**Trypanosoma brucei prohibitin 1 (Tb927.8.4810)**

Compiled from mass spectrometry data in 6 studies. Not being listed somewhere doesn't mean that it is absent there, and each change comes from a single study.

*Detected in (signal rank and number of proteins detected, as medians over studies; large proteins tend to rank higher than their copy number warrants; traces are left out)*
- cultured cells	no. 770 of 3700 (4 studies, 340 to 1300)
- bloodstream form	no. 1800 of 3900 (1 study)

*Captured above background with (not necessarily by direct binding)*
- anti-GFP pull-downs from cryomilled Trypanosoma brucei cells | TbVPS23 pull-down vs untagged control pull-down | 2.6-fold (n=2)